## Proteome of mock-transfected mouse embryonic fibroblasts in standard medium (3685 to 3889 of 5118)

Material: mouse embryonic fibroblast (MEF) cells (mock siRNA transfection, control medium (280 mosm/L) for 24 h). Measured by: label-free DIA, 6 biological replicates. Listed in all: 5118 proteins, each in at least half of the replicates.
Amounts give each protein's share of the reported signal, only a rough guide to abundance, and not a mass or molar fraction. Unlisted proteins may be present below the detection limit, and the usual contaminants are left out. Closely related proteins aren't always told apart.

Atp1a4, Sodium/potassium-transporting ATPase subunit alpha-4 [Q9WV27] | 15 ppm
Ankmy2, Ankyrin repeat and MYND domain-containing protein 2 [Q3TPE9] | 15 ppm
Bola1, BolA-like protein 1 [Q9D8S9] | 15 ppm
Nmd3, 60S ribosomal export protein NMD3 [Q99L48] | 15 ppm
Ccdc127, Coiled-coil domain-containing protein 127 [Q3TC33] | 15 ppm, found in 5 of 6
Heatr5b, HEAT repeat-containing protein 5B [Q8C547] | 15 ppm
Ncor1, Nuclear receptor corepressor 1 [Q60974] | 15 ppm
Cdc42bpa, Serine/threonine-protein kinase MRCK alpha [Q3UU96] | 15 ppm
Thoc3, THO complex subunit 3 [Q8VE80] | 15 ppm, found in 5 of 6
Spn, Leukosialin [P15702] | 15 ppm
Grk6, G protein-coupled receptor kinase 6 [O70293] | 15 ppm, found in 5 of 6
Stat5a/Stat5b, Signal transducer and activator of transcription 5A [P42230] | 15 ppm
Washc5, WASH complex subunit 5 [Q8C2E7] | 15 ppm
Mrpl42, Large ribosomal subunit protein mL42 [Q9CPV3] | 15 ppm
Psme4, Proteasome activator complex subunit 4 [Q5SSW2] | 15 ppm
Osbpl9, Oxysterol-binding protein-related protein 9 [A2A8Z1] | 15 ppm
Helz2, 3'-5' exoribonuclease HELZ2 [E9QAM5] | 15 ppm
Slbp, Histone RNA hairpin-binding protein [P97440] | 15 ppm, found in 4 of 6
Pag1, Phosphoprotein associated with glycosphingolipid-enriched microdomains 1 [Q3U1F9] | 15 ppm
Ppp1r12b, Protein phosphatase 1 regulatory subunit 12B [Q8BG95] | 15 ppm
Gnpda1, Glucosamine-6-phosphate deaminase 1 [O88958] | 15 ppm, found in 5 of 6
Ppm1g, Protein phosphatase 1G [Q61074] | 15 ppm
Pbx1, Pre-B-cell leukemia transcription factor 1 [P41778] | 15 ppm
Vwa8, von Willebrand factor A domain-containing protein 8 [Q8CC88] | 15 ppm, found in 5 of 6
Dvl3, Segment polarity protein dishevelled homolog DVL-3 [Q61062] | 15 ppm
Scaf8, SR-related and CTD-associated factor 8 [Q6DID3] | 15 ppm
Dipk2a, Divergent protein kinase domain 2A [Q3USZ8] | 15 ppm, found in 5 of 6
Wasl, Actin nucleation-promoting factor WASL [Q91YD9] | 15 ppm, found in 5 of 6
Chid1, Chitinase domain-containing protein 1 [Q922Q9] | 15 ppm
Rfx1, MHC class II regulatory factor RFX1 [P48377] | 15 ppm, found in 5 of 6
Prkci, Protein kinase C iota type [Q62074] | 15 ppm
Atf7, Cyclic AMP-dependent transcription factor ATF-7 [Q8R0S1] | 15 ppm
Tubgcp3, Gamma-tubulin complex component 3 [P58854] | 15 ppm
Chsy1, Chondroitin sulfate synthase 1 [Q6ZQ11] | 15 ppm, found in 5 of 6
Rsrc1, Serine/Arginine-related protein 53 [Q9DBU6] | 15 ppm
Slc27a4, Long-chain fatty acid transport protein 4 [Q91VE0] | 15 ppm
Sgf29, SAGA-associated factor 29 [Q9DA08] | 15 ppm
Arl6ip4, ADP-ribosylation factor-like protein 6-interacting protein 4 [Q9JM93] | 15 ppm
Slc25a30, Kidney mitochondrial carrier protein 1 [Q9CR58] | 15 ppm
Hip1r, Huntingtin-interacting protein 1-related protein [Q9JKY5] | 15 ppm
Rab11fip5, Rab11 family-interacting protein 5 [Q8R361] | 15 ppm
Q6PIU9, Uncharacterized protein FLJ45252 homolog | 15 ppm
Prph, Peripherin [P15331] | 15 ppm
Ints2, Integrator complex subunit 2 [Q80UK8] | 15 ppm
Skic8, Superkiller complex protein 8 [Q9ERF3] | 15 ppm, found in 4 of 6
Myl3, Myosin light chain 3 [P09542] | 15 ppm, found in 5 of 6
Smarcad1, SWI/SNF-related matrix-associated actin-dependent regulator of chromatin subfamily A containing DEAD/H box 1 [Q04692] | 15 ppm
Dst, Dystonin [Q91ZU6] | 15 ppm
Prkar2b, cAMP-dependent protein kinase type II-beta regulatory subunit [P31324] | 15 ppm
Jade1, Protein Jade-1 [Q6ZPI0] | 15 ppm
Rprd1a, Regulation of nuclear pre-mRNA domain-containing protein 1A [Q8VDS4] | 15 ppm, found in 5 of 6
Irs2, Insulin receptor substrate 2 [P81122] | 15 ppm
Uprt, Uracil phosphoribosyltransferase homolog [B1AVZ0] | 15 ppm
Cog3, Conserved oligomeric Golgi complex subunit 3 [Q8CI04] | 15 ppm
Heatr6, HEAT repeat-containing protein 6 [Q6P1G0] | 15 ppm
Anapc7, Anaphase-promoting complex subunit 7 [Q9WVM3] | 15 ppm
Aen, Apoptosis-enhancing nuclease [Q9CZI9] | 15 ppm, found in 4 of 6
Smarca2, SWI/SNF-related matrix-associated actin-dependent regulator of chromatin subfamily A member 2 [Q6DIC0] | 15 ppm, found in 3 of 6
Arhgef17, Rho guanine nucleotide exchange factor 17 [Q80U35] | 15 ppm
Knop1, Lysine-rich nucleolar protein 1 [Q9Z2Q2] | 15 ppm
Smdt1, Essential MCU regulator, mitochondrial [Q9DB10] | 15 ppm, found in 5 of 6
Lsm2, U6 snRNA-associated Sm-like protein LSm2 [O35900] | 15 ppm
Rock1, Rho-associated protein kinase 1 [P70335] | 15 ppm
Mtnd1, NADH-ubiquinone oxidoreductase chain 1 [P03888] | 15 ppm, found in 5 of 6
Trim3, Tripartite motif-containing protein 3 [Q9R1R2] | 15 ppm
Ubxn7, UBX domain-containing protein 7 [Q6P5G6] | 15 ppm
Agfg2, Arf-GAP domain and FG repeat-containing protein 2 [Q80WC7] | 15 ppm
Alg3, Dol-P-Man:Man(5)GlcNAc(2)-PP-Dol alpha-1,3-mannosyltransferase [Q8K2A8] | 14 ppm
Eogt, EGF domain-specific O-linked N-acetylglucosamine transferase [Q8BYW9] | 14 ppm, found in 5 of 6
Fsaf1, 40S small subunit processome assembly factor 1 [Q8CIL4] | 14 ppm
Snip1, Smad nuclear-interacting protein 1 [Q8BIZ6] | 14 ppm
Srfbp1, Serum response factor-binding protein 1 [Q9CZ91] | 14 ppm
Bcan, Brevican core protein [Q61361] | 14 ppm, found in 5 of 6
Ttc39b, Tetratricopeptide repeat protein 39B [Q8BYY4] | 14 ppm
Cbx6, Chromobox protein homolog 6 [Q9DBY5] | 14 ppm
Vps51, Vacuolar protein sorting-associated protein 51 homolog [Q3UVL4] | 14 ppm
Vkorc1l1, Vitamin K epoxide reductase complex subunit 1-like protein 1 [Q6TEK5] | 14 ppm
Ubr2, E3 ubiquitin-protein ligase UBR2 [Q6WKZ8] | 14 ppm
Scly, Selenocysteine lyase [Q9JLI6] | 14 ppm
Exoc8, Exocyst complex component 8 [Q6PGF7] | 14 ppm
Irf2bp1, Interferon regulatory factor 2-binding protein 1 [Q8R3Y8] | 14 ppm
Hsdl2, Hydroxysteroid dehydrogenase-like protein 2 [Q2TPA8] | 14 ppm
Ptp4a2/Ptp4a1, Protein tyrosine phosphatase type IVA 2 [O70274] | 14 ppm, found in 4 of 6
Ostc, Oligosaccharyltransferase complex subunit OSTC [Q78XF5] | 14 ppm, found in 4 of 6
Vangl1, Vang-like protein 1 [Q80Z96] | 14 ppm
Tle3, Transducin-like enhancer protein 3 [Q08122] | 14 ppm
Kdelr3, ER lumen protein-retaining receptor 3 [Q8R1L4] | 14 ppm, found in 5 of 6
Bub1b, Mitotic checkpoint serine/threonine-protein kinase BUB1 beta [Q9Z1S0] | 14 ppm
Ptprk, Receptor-type tyrosine-protein phosphatase kappa [P35822] | 14 ppm
Setd1a, Histone-lysine N-methyltransferase SETD1A [E9PYH6] | 14 ppm
Golga7, Golgin subfamily A member 7 [Q91W53] | 14 ppm
Hsdl1, Inactive hydroxysteroid dehydrogenase-like protein 1 [Q8BTX9] | 14 ppm, found in 4 of 6
Strbp, Spermatid perinuclear RNA-binding protein [Q91WM1] | 14 ppm
Nle1, Notchless protein homolog 1 [Q8VEJ4] | 14 ppm
Wdr4, tRNA (guanine-N(7)-)-methyltransferase non-catalytic subunit WDR4 [Q9EP82] | 14 ppm
Synj1, Synaptojanin-1 [Q8CHC4] | 14 ppm
Jagn1, Protein jagunal homolog 1 [Q5XKN4] | 14 ppm
Sfswap, Splicing factor, suppressor of white-apricot homolog [Q3USH5] | 14 ppm, found in 5 of 6
Qtrt1, Queuine tRNA-ribosyltransferase catalytic subunit 1 [Q9JMA2] | 14 ppm
Cnp, 2',3'-cyclic-nucleotide 3'-phosphodiesterase [P16330] | 14 ppm
Rabgef1, Rab5 GDP/GTP exchange factor [Q9JM13] | 14 ppm
Peak1, Inactive tyrosine-protein kinase PEAK1 [Q69Z38] | 14 ppm
D8Ertd738e, Leydig cell tumor 10 kDa protein homolog [Q8R1F0] | 14 ppm
Znf330, Zinc finger protein 330 [Q922H9] | 14 ppm
Cdca3, Cell division cycle-associated protein 3 [Q99M54] | 14 ppm
Git2, ARF GTPase-activating protein GIT2 [Q9JLQ2] | 14 ppm
Epn2, Epsin-2 [Q8CHU3] | 14 ppm
Arid1b, AT-rich interactive domain-containing protein 1B [E9Q4N7] | 14 ppm
Kif16b, Kinesin-like protein KIF16B [B1AVY7] | 14 ppm, found in 5 of 6
Iscu, Iron-sulfur cluster assembly enzyme ISCU [Q9D7P6] | 14 ppm
Erlec1, Endoplasmic reticulum lectin 1 [Q8VEH8] | 14 ppm
Ccdc6, Coiled-coil domain-containing protein 6 [D3YZP9] | 14 ppm, found in 5 of 6
Septin5, Septin-5 [Q9Z2Q6] | 14 ppm
Trappc4, Trafficking protein particle complex subunit 4 [Q9ES56] | 14 ppm, found in 5 of 6
Smyd2, N-lysine methyltransferase SMYD2 [Q8R5A0] | 14 ppm
Bcr, Breakpoint cluster region protein [Q6PAJ1] | 14 ppm
Golt1b, Vesicle transport protein GOT1B [Q9CR60] | 14 ppm, found in 4 of 6
Nrp2, Neuropilin-2 [O35375] | 14 ppm, found in 5 of 6
Trip4, Activating signal cointegrator 1 [Q9QXN3] | 14 ppm
Mettl1, tRNA (guanine-N(7)-)-methyltransferase [Q9Z120] | 14 ppm
Mapk9, Mitogen-activated protein kinase 9 [Q9WTU6] | 14 ppm
Pcnt, Pericentrin [P48725] | 14 ppm
Ube2q1, Ubiquitin-conjugating enzyme E2 Q1 [Q7TSS2] | 14 ppm, found in 5 of 6
Tnc, Tenascin [Q80YX1] | 14 ppm, found in 5 of 6
Mecp2, Methyl-CpG-binding protein 2 [Q9Z2D6] | 14 ppm
Golga3, Golgin subfamily A member 3 [P55937] | 14 ppm
Aurka, Aurora kinase A [P97477] | 14 ppm
Q9CRC3, UPF0235 protein C15orf40 homolog | 14 ppm
Gpalpp1, GPALPP motifs-containing protein 1 [Q69ZC8] | 14 ppm
Tbk1, Serine/threonine-protein kinase TBK1 [Q9WUN2] | 14 ppm
Gnpat, Dihydroxyacetone phosphate acyltransferase [P98192] | 14 ppm, found in 3 of 6
Jpt1, Jupiter microtubule associated homolog 1 [P97825] | 14 ppm, found in 4 of 6
Znf281, Zinc finger protein 281 [Q99LI5] | 14 ppm
Nsrp1, Nuclear speckle splicing regulatory protein 1 [Q5NCR9] | 14 ppm
Uck2, Uridine-cytidine kinase 2 [Q99PM9] | 14 ppm, found in 4 of 6
Med17, Mediator of RNA polymerase II transcription subunit 17 [Q8VCD5] | 14 ppm, found in 5 of 6
Erlin1, Erlin-1 [Q91X78] | 14 ppm
Rhbdf1, Inactive rhomboid protein 1 [Q6PIX5] | 14 ppm, found in 5 of 6
Slc35f6, Solute carrier family 35 member F6 [Q8VE96] | 14 ppm
Znhit6, Box C/D snoRNA protein 1 [Q3UFB2] | 14 ppm
Tmem87a, Transmembrane protein 87A [Q8BXN9] | 14 ppm
Ppp4r1, Serine/threonine-protein phosphatase 4 regulatory subunit 1 [Q8K2V1] | 14 ppm
Aven, Cell death regulator Aven [Q9D9K3] | 14 ppm
Max, Protein max [P28574] | 14 ppm
Tusc3, Dolichyl-diphosphooligosaccharide--protein glycosyltransferase subunit TUSC3 [Q8BTV1] | 14 ppm
Mau2, MAU2 chromatid cohesion factor homolog [Q9D2X5] | 14 ppm
Clip2, CAP-Gly domain-containing linker protein 2 [Q9Z0H8] | 14 ppm
Brd1, Bromodomain-containing protein 1 [G5E8P1] | 14 ppm
Kin, DNA/RNA-binding protein KIN17 [Q8K339] | 14 ppm
Fkbp15, FK506-binding protein 15 [Q6P9Q6] | 14 ppm
Metap2, Methionine aminopeptidase 2 [O08663] | 14 ppm, found in 5 of 6
Atp6ap2, Renin receptor [Q9CYN9] | 13 ppm, found in 3 of 6
Ndufb9, NADH dehydrogenase [ubiquinone] 1 beta subcomplex subunit 9 [Q9CQJ8] | 13 ppm, found in 5 of 6
Gxylt1, Glucoside xylosyltransferase 1 [Q3UHH8] | 13 ppm
Ndc80, Kinetochore protein NDC80 homolog [Q9D0F1] | 13 ppm
Rps6ka5, Ribosomal protein S6 kinase alpha-5 [Q8C050] | 13 ppm, found in 5 of 6
Rab3a, Ras-related protein Rab-3A [P63011] | 13 ppm
Ccnl2, Cyclin-L2 [Q9JJA7] | 13 ppm
Sp3, Transcription factor Sp3 [O70494] | 13 ppm
Swap70, Switch-associated protein 70 [Q6A028] | 13 ppm
Ppp1r13b, Apoptosis-stimulating of p53 protein 1 [Q62415] | 13 ppm
Lsm14b, Protein LSM14 homolog B [Q8CGC4] | 13 ppm
Lgals3bp, Galectin-3-binding protein [Q07797] | 13 ppm, found in 5 of 6
Sh3pxd2a, SH3 and PX domain-containing protein 2A [O89032] | 13 ppm
Cetn2, Centrin-2 [Q9R1K9] | 13 ppm
Dffa, DNA fragmentation factor subunit alpha [O54786] | 13 ppm, found in 5 of 6
Sdf4, 45 kDa calcium-binding protein [Q61112] | 13 ppm
Virma, Protein virilizer homolog [A2AIV2] | 13 ppm
Tcf20, Transcription factor 20 [Q9EPQ8] | 13 ppm
Maip1, m-AAA protease-interacting protein 1, mitochondrial [Q8BHE8] | 13 ppm, found in 5 of 6
Mtor, Serine/threonine-protein kinase mTOR [Q9JLN9] | 13 ppm
Casc3, Protein CASC3 [Q8K3W3] | 13 ppm
Plekhh2, Pleckstrin homology domain-containing family H member 2 [Q8C115] | 13 ppm
Mrpl57, Large ribosomal subunit protein mL63 [Q9CQF8] | 13 ppm, found in 4 of 6
Vps11, Vacuolar protein sorting-associated protein 11 homolog [Q91W86] | 13 ppm
Hypk, Huntingtin-interacting protein K [Q9CR41] | 13 ppm
Pak3, Serine/threonine-protein kinase PAK 3 [Q61036] | 13 ppm, found in 4 of 6
Prkacb, cAMP-dependent protein kinase catalytic subunit beta [P68181] | 13 ppm, found in 5 of 6
Ank2, Ankyrin-2 [Q8C8R3] | 13 ppm
Rpusd4, Pseudouridylate synthase RPUSD4, mitochondrial [Q9CWX4] | 13 ppm
Sco1, Protein SCO1 homolog, mitochondrial [Q5SUC9] | 13 ppm, found in 4 of 6
Efemp2, EGF-containing fibulin-like extracellular matrix protein 2 [Q9WVJ9] | 13 ppm, found in 5 of 6
Dcaf7, DDB1- and CUL4-associated factor 7 [P61963] | 13 ppm, found in 5 of 6
Espl1, Separin [P60330] | 13 ppm
Lamtor2, Ragulator complex protein LAMTOR2 [Q9JHS3] | 13 ppm
Vps13a, Intermembrane lipid transfer protein VPS13A [Q5H8C4] | 13 ppm, found in 5 of 6
Taf8, Transcription initiation factor TFIID subunit 8 [Q9EQH4] | 13 ppm
Shroom3, Protein Shroom3 [Q9QXN0] | 13 ppm
Mtif2, Translation initiation factor IF-2, mitochondrial [Q91YJ5] | 13 ppm
Wdr13, WD repeat-containing protein 13 [Q91V09] | 13 ppm
Parp9, Protein mono-ADP-ribosyltransferase PARP9 [Q8CAS9] | 13 ppm
Arnt, Aryl hydrocarbon receptor nuclear translocator [P53762] | 13 ppm
Wfs1, Wolframin [P56695] | 13 ppm
Gla, Alpha-galactosidase A [P51569] | 13 ppm, found in 5 of 6
Wipf2, WAS/WASL-interacting protein family member 2 [Q6PEV3] | 13 ppm
Phax, Phosphorylated adapter RNA export protein [Q9JJT9] | 13 ppm
Med6, Mediator of RNA polymerase II transcription subunit 6 [Q921D4] | 13 ppm
Tsen34, tRNA-splicing endonuclease subunit Sen34 [Q8BMZ5] | 13 ppm
Tmem120a, Transmembrane protein 120A [Q8C1E7] | 13 ppm
Vasn, Vasorin [Q9CZT5] | 13 ppm
Riok1, Serine/threonine-protein kinase RIO1 [Q922Q2] | 13 ppm
Dock1, Dedicator of cytokinesis protein 1 [Q8BUR4] | 13 ppm
Riox1, Ribosomal oxygenase 1 [Q9JJF3] | 13 ppm
Lztfl1, Leucine zipper transcription factor-like protein 1 [Q9JHQ5] | 13 ppm, found in 4 of 6
Dtx2, Probable E3 ubiquitin-protein ligase DTX2 [Q8R3P2] | 13 ppm